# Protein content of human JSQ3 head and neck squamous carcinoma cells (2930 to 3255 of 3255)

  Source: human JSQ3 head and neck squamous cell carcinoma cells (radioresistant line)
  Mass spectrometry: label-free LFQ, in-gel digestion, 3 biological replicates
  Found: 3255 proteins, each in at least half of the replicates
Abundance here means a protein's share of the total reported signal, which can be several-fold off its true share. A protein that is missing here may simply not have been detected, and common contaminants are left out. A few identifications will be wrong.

| rank | symbol | description | share (ppm) | found in |
| --- | --- | --- | --- | --- |
| 2930 | QRICH1 | Transcriptional regulator QRICH1 | 6 | 2/3 |
| 2931 | TXLNG | Gamma-taxilin | 6 | 2/3 |
| 2932 | NQO2 | Ribosyldihydronicotinamide dehydrogenase [quinone] | 6 | 2/3 |
| 2933 | FKBP14 | Peptidyl-prolyl cis-trans isomerase FKBP14 | 5.9 | 2/3 |
| 2934 | TOM1 | Target of Myb1 membrane trafficking protein | 5.9 | 2/3 |
| 2935 | NDUFB9 | NADH dehydrogenase [ubiquinone] 1 beta subcomplex subunit 9 | 5.9 | 3/3 |
| 2936 | WNK1 | Serine/threonine-protein kinase WNK1 | 5.9 | 3/3 |
| 2937 | C19orf25 | UPF0449 protein C19orf25 | 5.9 | 2/3 |
| 2938 | TUT7 | Terminal uridylyltransferase 7 | 5.9 | 3/3 |
| 2939 | AGRN | Agrin | 5.9 | 3/3 |
| 2940 | STX3 | Syntaxin-3 | 5.9 | 2/3 |
| 2941 | PIK3R4 | Phosphoinositide 3-kinase regulatory subunit 4 | 5.9 | 3/3 |
| 2942 | SCYL2 | SCY1-like protein 2 | 5.8 | 3/3 |
| 2943 | SETX | Probable helicase senataxin | 5.8 | 3/3 |
| 2944 | TTC27 | Tetratricopeptide repeat protein 27 | 5.8 | 3/3 |
| 2945 | PHLDB1 | Pleckstrin homology-like domain family B member 1 | 5.8 | 3/3 |
| 2946 | MRPS18A | 28S ribosomal protein S18a, mitochondrial | 5.8 | 2/3 |
| 2947 | MREG | Melanoregulin | 5.8 | 3/3 |
| 2948 | MAPK13 | Mitogen-activated protein kinase 13 | 5.8 | 2/3 |
| 2949 | FRMD6 | FERM domain-containing protein 6 | 5.8 | 3/3 |
| 2950 | EEFSEC | Selenocysteine-specific elongation factor | 5.8 | 3/3 |
| 2951 | VIM | Vimentin | 5.8 | 3/3 |
| 2952 | GFER | FAD-linked sulfhydryl oxidase ALR | 5.7 | 3/3 |
| 2953 | PRKAB1 | 5'-AMP-activated protein kinase subunit beta-1 | 5.7 | 2/3 |
| 2954 | TUBAL3 | Tubulin alpha chain-like 3 | 5.7 | 2/3 |
| 2955 | CASP4 | Caspase-4 | 5.7 | 2/3 |
| 2956 | TGFBI | Transforming growth factor-beta-induced protein ig-h3 | 5.7 | 3/3 |
| 2957 | ABCD3 | ATP-binding cassette sub-family D member 3 | 5.7 | 2/3 |
| 2958 | YTHDC1 | YTH domain-containing protein 1 | 5.7 | 2/3 |
| 2959 | MED7 | Mediator of RNA polymerase II transcription subunit 7 | 5.7 | 2/3 |
| 2960 | PAXX | Protein PAXX | 5.7 | 2/3 |
| 2961 | PHAX | Phosphorylated adapter RNA export protein | 5.7 | 3/3 |
| 2962 | SLC44A2 | Choline transporter-like protein 2 | 5.7 | 3/3 |
| 2963 | UPF2 | Regulator of nonsense transcripts 2 | 5.7 | 3/3 |
| 2964 | NMRAL1 | NmrA-like family domain-containing protein 1 | 5.6 | 3/3 |
| 2965 | CENPF | Centromere protein F | 5.6 | 3/3 |
| 2966 | MNAT1 | CDK-activating kinase assembly factor MAT1 | 5.6 | 3/3 |
| 2967 | ERMP1 | Endoplasmic reticulum metallopeptidase 1 | 5.6 | 2/3 |
| 2968 | CRTAP | Cartilage-associated protein | 5.6 | 3/3 |
| 2969 | PIBF1 | Progesterone-induced-blocking factor 1 | 5.5 | 2/3 |
| 2970 | UBQLN4 | Ubiquilin-4 | 5.5 | 3/3 |
| 2971 | PARP14 | Protein mono-ADP-ribosyltransferase PARP14 | 5.5 | 2/3 |
| 2972 | GLIPR1 | Glioma pathogenesis-related protein 1 | 5.5 | 2/3 |
| 2973 | SHTN1 | Shootin-1 | 5.5 | 2/3 |
| 2974 | TAOK3 | Serine/threonine-protein kinase TAO3 | 5.5 | 2/3 |
| 2975 | PRCP | Lysosomal Pro-X carboxypeptidase | 5.5 | 2/3 |
| 2976 | STRN4 | Striatin-4 | 5.4 | 2/3 |
| 2977 | PIGK | GPI-anchor transamidase | 5.4 | 3/3 |
| 2978 | LRRC1 | Leucine-rich repeat-containing protein 1 | 5.4 | 3/3 |
| 2979 | PRMT3 | Protein arginine N-methyltransferase 3 | 5.4 | 2/3 |
| 2980 | PHF23 | PHD finger protein 23 | 5.4 | 2/3 |
| 2981 | VAC14 | Protein VAC14 homolog | 5.4 | 2/3 |
| 2982 | NR2C2AP | Nuclear receptor 2C2-associated protein | 5.4 | 3/3 |
| 2983 | RCL1 | RNA 3-terminal phosphate cyclase-like protein | 5.3 | 3/3 |
| 2984 | CTTNBP2NL | CTTNBP2 N-terminal-like protein | 5.3 | 2/3 |
| 2985 | SPRYD7 | SPRY domain-containing protein 7 | 5.3 | 3/3 |
| 2986 | PTPN23 | Tyrosine-protein phosphatase non-receptor type 23 | 5.3 | 3/3 |
| 2987 | PLEKHF2 | Pleckstrin homology domain-containing family F member 2 | 5.3 | 2/3 |
| 2988 | THYN1 | Thymocyte nuclear protein 1 | 5.3 | 2/3 |
| 2989 | AP2A2 | AP-2 complex subunit alpha-2 | 5.3 | 2/3 |
| 2990 | SEPT10 | Septin-10 | 5.3 | 3/3 |
| 2991 | TMEM9 | Transmembrane protein 9 | 5.3 | 3/3 |
| 2992 | ATP6V0A1 | V-type proton ATPase 116 kDa subunit a 1 | 5.3 | 2/3 |
| 2993 | PDCL | Phosducin-like protein | 5.2 | 2/3 |
| 2994 | MICU2 | Calcium uptake protein 2, mitochondrial | 5.2 | 3/3 |
| 2995 | PLSCR1 | Phospholipid scramblase 1 | 5.2 | 2/3 |
| 2996 | TAP1 | Antigen peptide transporter 1 | 5.2 | 3/3 |
| 2997 | MTR | Methionine synthase | 5.2 | 2/3 |
| 2998 | RBP1 | Retinol-binding protein 1 | 5.2 | 3/3 |
| 2999 | KNSTRN | Small kinetochore-associated protein | 5.1 | 2/3 |
| 3000 | CBWD3 | COBW domain-containing protein 3 | 5.1 | 2/3 |
| 3001 | LGALSL | Galectin-related protein | 5.1 | 2/3 |
| 3002 | TANC1 | Protein TANC1 | 5.1 | 3/3 |
| 3003 | CCDC59 | Thyroid transcription factor 1-associated protein 26 | 5.1 | 2/3 |
| 3004 | RBFOX1 | RNA binding protein fox-1 homolog | 5 | 2/3 |
| 3005 | MTERF3 | Transcription termination factor 3, mitochondrial | 5 | 3/3 |
| 3006 | FMR1 | Fragile X mental retardation protein 1 | 4.9 | 2/3 |
| 3007 | TMEM199 | Transmembrane protein 199 | 4.9 | 2/3 |
| 3008 | EARS2 | Probable glutamate--tRNA ligase, mitochondrial | 4.9 | 3/3 |
| 3009 | SIGMAR1 | Sigma non-opioid intracellular receptor 1 | 4.9 | 2/3 |
| 3010 | TRNT1 | CCA tRNA nucleotidyltransferase 1, mitochondrial | 4.9 | 3/3 |
| 3011 | STAU2 | Double-stranded RNA-binding protein Staufen homolog 2 | 4.8 | 3/3 |
| 3012 | EXOSC1 | Exosome complex component CSL4 | 4.8 | 2/3 |
| 3013 | ROCK1 | Rho-associated protein kinase 1 | 4.7 | 2/3 |
| 3014 | TPBG | Trophoblast glycoprotein | 4.7 | 3/3 |
| 3015 | MBP | Myelin basic protein | 4.7 | 3/3 |
| 3016 | OSBPL11 | Oxysterol-binding protein-related protein 11 | 4.7 | 3/3 |
| 3017 | UBE4A | Ubiquitin conjugation factor E4 A | 4.7 | 2/3 |
| 3018 | DNAJC3 | DnaJ homolog subfamily C member 3 | 4.7 | 2/3 |
| 3019 | CELF1 | CUGBP Elav-like family member 1 | 4.7 | 2/3 |
| 3020 | AURKB | Aurora kinase B | 4.7 | 2/3 |
| 3021 | NT5C3B | 7-methylguanosine phosphate-specific 5'-nucleotidase | 4.7 | 2/3 |
| 3022 | EXOC2 | Exocyst complex component 2 | 4.6 | 2/3 |
| 3023 | ZC3H7B | Zinc finger CCCH domain-containing protein 7B | 4.6 | 2/3 |
| 3024 | QSOX2 | Sulfhydryl oxidase 2 | 4.6 | 3/3 |
| 3025 | CCDC94 | Coiled-coil domain-containing protein 94 | 4.6 | 3/3 |
| 3026 | DPH5 | Diphthine methyl ester synthase | 4.6 | 2/3 |
| 3027 | ARFGEF1 | Brefeldin A-inhibited guanine nucleotide-exchange protein 1 | 4.6 | 2/3 |
| 3028 | EIF4E2 | Eukaryotic translation initiation factor 4E type 2 | 4.5 | 2/3 |
| 3029 | ATG7 | Ubiquitin-like modifier-activating enzyme ATG7 | 4.5 | 2/3 |
| 3030 | TSTD1 | Thiosulfate sulfurtransferase/rhodanese-like domain-containing protein 1 | 4.5 | 2/3 |
| 3031 | UQCC2 | Ubiquinol-cytochrome-c reductase complex assembly factor 2 | 4.5 | 3/3 |
| 3032 | ZNFX1 | NFX1-type zinc finger-containing protein 1 | 4.5 | 3/3 |
| 3033 | AAR2 | Protein AAR2 homolog | 4.5 | 3/3 |
| 3034 | AACS | Acetoacetyl-CoA synthetase | 4.5 | 2/3 |
| 3035 | UBR2 | E3 ubiquitin-protein ligase UBR2 | 4.5 | 3/3 |
| 3036 | AURKA | Aurora kinase A | 4.5 | 3/3 |
| 3037 | SPC25 | Kinetochore protein Spc25 | 4.5 | 2/3 |
| 3038 | GNL3L | Guanine nucleotide-binding protein-like 3-like protein | 4.5 | 2/3 |
| 3039 | RABGGTA | Geranylgeranyl transferase type-2 subunit alpha | 4.4 | 2/3 |
| 3040 | IGFBP3 | Insulin-like growth factor-binding protein 3 | 4.4 | 3/3 |
| 3041 | METTL3 | N6-adenosine-methyltransferase 70 kDa subunit | 4.4 | 3/3 |
| 3042 | CCDC134 | Coiled-coil domain-containing protein 134 | 4.4 | 3/3 |
| 3043 | CERS6 | Ceramide synthase 6 | 4.4 | 3/3 |
| 3044 | PHLDB2 | Pleckstrin homology-like domain family B member 2 | 4.4 | 2/3 |
| 3045 | MAZ | Myc-associated zinc finger protein | 4.3 | 3/3 |
| 3046 | PPM1B | Protein phosphatase 1B | 4.3 | 3/3 |
| 3047 | PIN4 | Peptidyl-prolyl cis-trans isomerase NIMA-interacting 4 | 4.3 | 2/3 |
| 3048 | ANK1 | Ankyrin-1 | 4.3 | 3/3 |
| 3049 | POLE | DNA polymerase | 4.3 | 2/3 |
| 3050 | TTLL6 | Tubulin polyglutamylase TTLL6 | 4.3 | 2/3 |
| 3051 | ADNP | Activity-dependent neuroprotector homeobox protein | 4.3 | 2/3 |
| 3052 | MOCOS | Molybdenum cofactor sulfurase | 4.2 | 3/3 |
| 3053 | SLC9A1 | Sodium/hydrogen exchanger 1 | 4.2 | 3/3 |
| 3054 | GDA | Guanine deaminase | 4.2 | 2/3 |
| 3055 | SLC35A4 | SLC35A4 upstream open reading frame protein | 4.2 | 2/3 |
| 3056 | YTHDC2 | 3'-5' RNA helicase YTHDC2 | 4.2 | 2/3 |
| 3057 | TRMT5 | tRNA (guanine(37)-N(1))-methyltransferase | 4.1 | 2/3 |
| 3058 | ZCCHC3 | Zinc finger CCHC domain-containing protein 3 | 4.1 | 2/3 |
| 3059 | CYBA | Cytochrome b-245 light chain | 4.1 | 2/3 |
| 3060 | CXorf38 | Uncharacterized protein CXorf38 | 4.1 | 2/3 |
| 3061 | TSEN34 | tRNA-splicing endonuclease subunit Sen34 | 4.1 | 2/3 |
| 3062 | EPN1 | Epsin-1 | 4.1 | 2/3 |
| 3063 | UPF3B | Regulator of nonsense transcripts 3B | 4.1 | 3/3 |
| 3064 | SBNO1 | Protein strawberry notch homolog 1 | 4.1 | 2/3 |
| 3065 | ELP3 | Elongator complex protein 3 | 4 | 3/3 |
| 3066 | SAMD4B | Protein Smaug homolog 2 | 4 | 3/3 |
| 3067 | MRPS30 | 28S ribosomal protein S30, mitochondrial | 4 | 2/3 |
| 3068 | DCAF13 | DDB1- and CUL4-associated factor 13 | 4 | 3/3 |
| 3069 | XPO4 | Exportin-4 | 4 | 2/3 |
| 3070 | MAP4K4 | Mitogen-activated protein kinase kinase kinase kinase 4 | 4 | 3/3 |
| 3071 | YIPF5 | Protein YIPF5 | 4 | 2/3 |
| 3072 | MED8 | Mediator of RNA polymerase II transcription subunit 8 | 3.9 | 2/3 |
| 3073 | EP400 | E1A-binding protein p400 | 3.9 | 3/3 |
| 3074 | B4GALT1 | Beta-1,4-galactosyltransferase 1 | 3.9 | 2/3 |
| 3075 | PKMYT1 | Membrane-associated tyrosine- and threonine-specific cdc2-inhibitory kinase | 3.9 | 3/3 |
| 3076 | CRNKL1 | Crooked neck-like protein 1 | 3.9 | 2/3 |
| 3077 | RP2 | Protein XRP2 | 3.9 | 2/3 |
| 3078 | PRPF38B | Pre-mRNA-splicing factor 38B | 3.9 | 3/3 |
| 3079 | NOA1 | Nitric oxide-associated protein 1 | 3.8 | 3/3 |
| 3080 | SOWAHC | Ankyrin repeat domain-containing protein SOWAHC | 3.8 | 2/3 |
| 3081 | ANKRD13A | Ankyrin repeat domain-containing protein 13A | 3.8 | 3/3 |
| 3082 | PPP1R9B | Neurabin-2 | 3.8 | 3/3 |
| 3083 | ZFAND2B | AN1-type zinc finger protein 2B | 3.8 | 3/3 |
| 3084 | TAF9 | Transcription initiation factor TFIID subunit 9B | 3.8 | 3/3 |
| 3085 | RCOR1 | REST corepressor 1 | 3.8 | 3/3 |
| 3086 | PDIA5 | Protein disulfide-isomerase A5 | 3.8 | 2/3 |
| 3087 | TSR3 | 18S rRNA aminocarboxypropyltransferase | 3.8 | 2/3 |
| 3088 | ZNHIT6 | Box C/D snoRNA protein 1 | 3.8 | 2/3 |
| 3089 | ARHGEF7 | Rho guanine nucleotide exchange factor 7 | 3.7 | 2/3 |
| 3090 | LGALS8 | Galectin | 3.7 | 2/3 |
| 3091 | TMX4 | Thioredoxin-related transmembrane protein 4 | 3.7 | 2/3 |
| 3092 | KIF3A | Kinesin-like protein KIF3A | 3.7 | 2/3 |
| 3093 | C2orf43 | UPF0554 protein C2orf43 | 3.6 | 3/3 |
| 3094 | RICTOR | Rapamycin-insensitive companion of mTOR | 3.6 | 2/3 |
| 3095 | DCK | Deoxycytidine kinase | 3.6 | 2/3 |
| 3096 | ZWILCH | Protein zwilch homolog | 3.6 | 3/3 |
| 3097 | ZNF428 | Zinc finger protein 428 | 3.6 | 2/3 |
| 3098 | DDX60 | Probable ATP-dependent RNA helicase DDX60 | 3.6 | 2/3 |
| 3099 | DDX28 | Probable ATP-dependent RNA helicase DDX28 | 3.5 | 3/3 |
| 3100 | UTP3 | Something about silencing protein 10 | 3.5 | 3/3 |
| 3101 | SHPK | Sedoheptulokinase | 3.5 | 2/3 |
| 3102 | NCOR1 | Nuclear receptor corepressor 1 | 3.5 | 3/3 |
| 3103 | MASTL | Serine/threonine-protein kinase greatwall | 3.5 | 2/3 |
| 3104 | TMEM245 | Transmembrane protein 245 | 3.5 | 3/3 |
| 3105 | MAD1L1 | Mitotic spindle assembly checkpoint protein MAD1 | 3.5 | 2/3 |
| 3106 | IQGAP3 | Ras GTPase-activating-like protein IQGAP3 | 3.4 | 2/3 |
| 3107 | CCNH | Cyclin-H | 3.4 | 2/3 |
| 3108 | C1orf52 | UPF0690 protein C1orf52 | 3.4 | 2/3 |
| 3109 | IAH1 | Isoamyl acetate-hydrolyzing esterase 1 homolog | 3.4 | 3/3 |
| 3110 | CEFIP | Cardiac-enriched FHL2-interacting protein | 3.4 | 2/3 |
| 3111 | SKP2 | S-phase kinase-associated protein 2 | 3.4 | 2/3 |
| 3112 | CTSL | Procathepsin L | 3.4 | 2/3 |
| 3113 | GSTZ1 | Maleylacetoacetate isomerase | 3.4 | 2/3 |
| 3114 | SLC6A6 | Sodium- and chloride-dependent taurine transporter | 3.4 | 3/3 |
| 3115 | HARS2 | Histidine--tRNA ligase, mitochondrial | 3.3 | 2/3 |
| 3116 | KIFC1 | Kinesin-like protein KIFC1 | 3.3 | 2/3 |
| 3117 | TRIM32 | E3 ubiquitin-protein ligase TRIM32 | 3.3 | 2/3 |
| 3118 | MCRIP2 | MAPK regulated corepressor interacting protein 2 | 3.3 | 2/3 |
| 3119 | ZNF638 | Zinc finger protein 638 | 3.3 | 2/3 |
| 3120 | CREG1 | Protein CREG1 | 3.3 | 2/3 |
| 3121 | BTAF1 | TATA-binding protein-associated factor 172 | 3.3 | 2/3 |
| 3122 | USP47 | Ubiquitin carboxyl-terminal hydrolase 47 | 3.3 | 3/3 |
| 3123 | TOE1 | Target of EGR1 protein 1 | 3.2 | 3/3 |
| 3124 | GTSE1 | G2 and S phase-expressed protein 1 | 3.2 | 2/3 |
| 3125 | TAX1BP1 | Tax1-binding protein 1 | 3.2 | 3/3 |
| 3126 | NKRF | NF-kappa-B-repressing factor | 3.2 | 3/3 |
| 3127 | MLLT1 | Protein ENL | 3.2 | 2/3 |
| 3128 | DDX10 | Probable ATP-dependent RNA helicase DDX10 | 3.2 | 2/3 |
| 3129 | C19orf53 | Leydig cell tumor 10 kDa protein homolog | 3.2 | 3/3 |
| 3130 | RBM19 | Probable RNA-binding protein 19 | 3.2 | 3/3 |
| 3131 | TRMT1L | tRNA (guanine(27)-N(2))-dimethyltransferase | 3.2 | 2/3 |
| 3132 | CTAGE5 | cTAGE family member 5 | 3.1 | 3/3 |
| 3133 | RBMX2 | RNA-binding motif protein, X-linked 2 | 3.1 | 2/3 |
| 3134 | ODR4 | Protein odr-4 homolog | 3.1 | 2/3 |
| 3135 | HEXIM1 | Protein HEXIM1 | 3.1 | 2/3 |
| 3136 | TONSL | Tonsoku-like protein | 3.1 | 3/3 |
| 3137 | RAB31 | Ras-related protein Rab-31 | 3.1 | 3/3 |
| 3138 | GLYR1 | Cytokine-like nuclear factor N-PAC | 3.1 | 2/3 |
| 3139 | SCARB2 | Lysosome membrane protein 2 | 3.1 | 2/3 |
| 3140 | CPSF4 | Cleavage and polyadenylation specificity factor subunit 4 | 3.1 | 2/3 |
| 3141 | DHODH | Dihydroorotate dehydrogenase (quinone), mitochondrial | 3.1 | 2/3 |
| 3142 | RWDD4 | RWD domain-containing protein 4 | 3 | 2/3 |
| 3143 | SLC25A12 | Electrogenic aspartate/glutamate antiporter SLC25A12, mitochondrial | 3 | 2/3 |
| 3144 | ST7 | Suppressor of tumorigenicity 7 protein | 3 | 3/3 |
| 3145 | DPH1 | Diphthamide biosynthesis protein 1 | 3 | 2/3 |
| 3146 | ST14 | Suppressor of tumorigenicity 14 protein | 3 | 2/3 |
| 3147 | SH3BGRL | Adapter SH3BGRL | 3 | 2/3 |
| 3148 | DHRS1 | Dehydrogenase/reductase SDR family member 1 | 3 | 3/3 |
| 3149 | ZNHIT2 | Zinc finger HIT domain-containing protein 2 | 3 | 2/3 |
| 3150 | RABL3 | Rab-like protein 3 | 3 | 3/3 |
| 3151 | RACGAP1 | Rac GTPase-activating protein 1 | 3 | 3/3 |
| 3152 | PSRC1 | Proline/serine-rich coiled-coil protein 1 | 2.9 | 2/3 |
| 3153 | NUDT9 | ADP-ribose pyrophosphatase, mitochondrial | 2.9 | 2/3 |
| 3154 | URB2 | Unhealthy ribosome biogenesis protein 2 homolog | 2.9 | 2/3 |
| 3155 | TMEM41A | Transmembrane protein 41A | 2.9 | 2/3 |
| 3156 | RBMXL1 | RNA binding motif protein, X-linked-like-1 | 2.9 | 2/3 |
| 3157 | FADD | FAS-associated death domain protein | 2.9 | 2/3 |
| 3158 | POLR3C | DNA-directed RNA polymerase III subunit RPC3 | 2.8 | 3/3 |
| 3159 | F8A1 | 40-kDa huntingtin-associated protein | 2.8 | 2/3 |
| 3160 | NUDT16 | U8 snoRNA-decapping enzyme | 2.8 | 2/3 |
| 3161 | EFNB1 | Ephrin-B1 | 2.8 | 2/3 |
| 3162 | NF1 | Neurofibromin | 2.8 | 2/3 |
| 3163 | TBCD | Tubulin-specific chaperone D | 2.8 | 2/3 |
| 3164 | RABEP1 | Rab GTPase-binding effector protein 1 | 2.7 | 2/3 |
| 3165 | PDPR | Pyruvate dehydrogenase phosphatase regulatory subunit, mitochondrial | 2.7 | 2/3 |
| 3166 | FYB | FYN-binding protein | 2.7 | 2/3 |
| 3167 | IWS1 | Protein IWS1 homolog | 2.6 | 2/3 |
| 3168 | AFG2B | ATPase family gene 2 protein homolog B | 2.6 | 3/3 |
| 3169 | CDKN2AIP | CDKN2A-interacting protein | 2.6 | 2/3 |
| 3170 | XRCC4 | DNA repair protein XRCC4 | 2.6 | 2/3 |
| 3171 | MARS2 | Methionine--tRNA ligase, mitochondrial | 2.6 | 3/3 |
| 3172 | PCM1 | Pericentriolar material 1 protein | 2.6 | 3/3 |
| 3173 | SDHAF2 | Succinate dehydrogenase assembly factor 2, mitochondrial | 2.5 | 2/3 |
| 3174 | LOC553158 | Rho GTPase-activating protein 8 | 2.5 | 2/3 |
| 3175 | BCAP29 | B-cell receptor-associated protein 29 | 2.5 | 3/3 |
| 3176 | GNA13 | Guanine nucleotide-binding protein subunit alpha-13 | 2.5 | 3/3 |
| 3177 | SCAMP1 | Secretory carrier-associated membrane protein 1 | 2.5 | 2/3 |
| 3178 | ZNF578 | Zinc finger protein 578 | 2.4 | 2/3 |
| 3179 | TOR1A | Torsin-1A | 2.4 | 2/3 |
| 3180 | UNC13D | Protein unc-13 homolog D | 2.4 | 2/3 |
| 3181 | RABGAP1 | Rab GTPase-activating protein 1 | 2.4 | 2/3 |
| 3182 | PPCDC | Phosphopantothenoylcysteine decarboxylase | 2.3 | 2/3 |
| 3183 | RARS2 | Probable arginine--tRNA ligase, mitochondrial | 2.3 | 3/3 |
| 3184 | HOOK2 | Protein Hook homolog 2 | 2.3 | 2/3 |
| 3185 | AVL9 | Late secretory pathway protein AVL9 homolog | 2.3 | 2/3 |
| 3186 | FOSL2 | Fos-related antigen 2 | 2.3 | 2/3 |
| 3187 | ERBIN | Erbin | 2.2 | 2/3 |
| 3188 | PEX5 | Peroxisomal targeting signal 1 receptor | 2.2 | 2/3 |
| 3189 | CHID1 | Chitinase domain-containing protein 1 | 2.2 | 2/3 |
| 3190 | WDR4 | tRNA (guanine-N(7)-)-methyltransferase non-catalytic subunit WDR4 | 2.2 | 3/3 |
| 3191 | LMF2 | Lipase maturation factor 2 | 2.1 | 2/3 |
| 3192 | AFTPH | Aftiphilin | 2.1 | 2/3 |
| 3193 | POLR2F | DNA-directed RNA polymerases I, II, and III subunit RPABC2 | 2.1 | 2/3 |
| 3194 | SETD7 | Histone-lysine N-methyltransferase SETD7 | 2 | 2/3 |
| 3195 | KIAA0101 | PCNA-associated factor | 2 | 2/3 |
| 3196 | TNIP1 | TNFAIP3-interacting protein 1 | 2 | 2/3 |
| 3197 | CTNND2 | Catenin delta-2 | 2 | 2/3 |
| 3198 | ANAPC2 | Anaphase-promoting complex subunit 2 | 1.9 | 2/3 |
| 3199 | LIMD1 | LIM domain-containing protein 1 | 1.9 | 2/3 |
| 3200 | KIAA1468 | LisH domain and HEAT repeat-containing protein KIAA1468 | 1.9 | 2/3 |
| 3201 | SYNE2 | Nesprin-2 | 1.9 | 2/3 |
| 3202 | DIS3L2 | DIS3-like exonuclease 2 | 1.9 | 2/3 |
| 3203 | VSNL1 | Visinin-like protein 1 | 1.8 | 2/3 |
| 3204 | DDAH2 | Putative hydrolase DDAH2 | 1.8 | 2/3 |
| 3205 | BORCS6 | BLOC-1-related complex subunit 6 | 1.8 | 2/3 |
| 3206 | UBE2L6 | Ubiquitin/ISG15-conjugating enzyme E2 L6 | 1.8 | 2/3 |
| 3207 | C18orf21 | UPF0711 protein C18orf21 | 1.7 | 3/3 |
| 3208 | UIMC1 | BRCA1-A complex subunit RAP80 | 1.7 | 3/3 |
| 3209 | CHAF1A | Chromatin assembly factor 1 subunit A | 1.7 | 2/3 |
| 3210 | WRAP53 | Telomerase Cajal body protein 1 | 1.7 | 2/3 |
| 3211 | VTI1A | Vesicle transport through interaction with t-SNAREs homolog 1A | 1.6 | 2/3 |
| 3212 | SIPA1 | Signal-induced proliferation-associated protein 1 | 1.6 | 3/3 |
| 3213 | NCKIPSD | NCK-interacting protein with SH3 domain | 1.6 | 2/3 |
| 3214 | ABLIM1 | Actin-binding LIM protein 1 | 1.6 | 2/3 |
| 3215 | RCN3 | Reticulocalbin-3 | 1.6 | 2/3 |
| 3216 | NCAPD3 | Condensin-2 complex subunit D3 | 1.6 | 2/3 |
| 3217 | WDR6 | WD repeat-containing protein 6 | 1.6 | 2/3 |
| 3218 | DUSP11 | RNA/RNP complex-1-interacting phosphatase | 1.5 | 2/3 |
| 3219 | TLK1 | Serine/threonine-protein kinase tousled-like 1 | 1.5 | 2/3 |
| 3220 | FARS2 | Phenylalanine--tRNA ligase, mitochondrial | 1.5 | 2/3 |
| 3221 | FAM83G | Protein FAM83G | 1.4 | 3/3 |
| 3222 | CBX2 | Chromobox protein homolog 2 | 1.4 | 3/3 |
| 3223 | ENDOG | Endonuclease G, mitochondrial | 1.4 | 3/3 |
| 3224 | SACM1L | Phosphatidylinositide phosphatase SAC1 | 1.4 | 2/3 |
| 3225 | SORT1 | Sortilin | 1.3 | 2/3 |
| 3226 | TERF2IP | Telomeric repeat-binding factor 2-interacting protein 1 | 1.3 | 2/3 |
| 3227 | RNASEH1 | Ribonuclease H1 | 1.3 | 2/3 |
| 3228 | NSMCE3 | Non-structural maintenance of chromosomes element 3 homolog | 1.2 | 2/3 |
| 3229 | KIF14 | Kinesin-like protein KIF14 | 1.2 | 2/3 |
| 3230 | SAAL1 | Protein SAAL1 | 1.2 | 2/3 |
| 3231 | AKAP9 | A-kinase anchor protein 9 | 1.1 | 2/3 |
| 3232 | MYO5A | Unconventional myosin-Va | 1.1 | 2/3 |
| 3233 | HSD17B8 | (3R)-3-hydroxyacyl-CoA dehydrogenase | 1 | 2/3 |
| 3234 | ELP5 | Elongator complex protein 5 | 1 | 2/3 |
| 3235 | MED25 | Mediator of RNA polymerase II transcription subunit 25 | 1 | 2/3 |
| 3236 | HDAC6 | Protein deacetylase HDAC6 | 1 | 2/3 |
| 3237 | PHF3 | PHD finger protein 3 | 1 | 3/3 |
| 3238 | PNISR | Arginine/serine-rich protein PNISR | 1 | 2/3 |
| 3239 | PMS2 | Mismatch repair endonuclease PMS2 | 1 | 2/3 |
| 3240 | MRPS11 | Small ribosomal subunit protein uS11m | 1 | 3/3 |
| 3241 | SRPK2 | SRSF protein kinase 2 | 0.99 | 2/3 |
| 3242 | UBA52 | Ubiquitin-ribosomal protein eL40 fusion protein | 0.98 | 3/3 |
| 3243 | MB | Myoglobin | 0.98 | 2/3 |
| 3244 | KIAA1217 | Sickle tail protein homolog | 0.86 | 2/3 |
| 3245 | HTT | Huntingtin | 0.73 | 2/3 |
| 3246 | NMT2 | Glycylpeptide N-tetradecanoyltransferase | 0.73 | 2/3 |
| 3247 | RNF113A | E3 ubiquitin-protein ligase RNF113A | 0.71 | 3/3 |
| 3248 | IRS1 | Insulin receptor substrate 1 | 0.7 | 2/3 |
| 3249 | GRK2 | Beta-adrenergic receptor kinase 1 | 0.69 | 2/3 |
| 3250 | KANK2 | KN motif and ankyrin repeat domain-containing protein 2 | 0.68 | 3/3 |
| 3251 | C10orf35 | Family with sequence similarity 241 member B | 0.64 | 2/3 |
| 3252 | CTIF | CBP80/20-dependent translation initiation factor | 0.48 | 2/3 |
| 3253 | PPP2R5A | Serine/threonine-protein phosphatase 2A 56 kDa regulatory subunit alpha isoform | 0.44 | 2/3 |
| 3254 | TIMP2 | Metalloproteinase inhibitor 2 | 0.11 | 3/3 |
| 3255 | MID1 | E3 ubiquitin-protein ligase Midline-1 | 0.034 | 2/3 |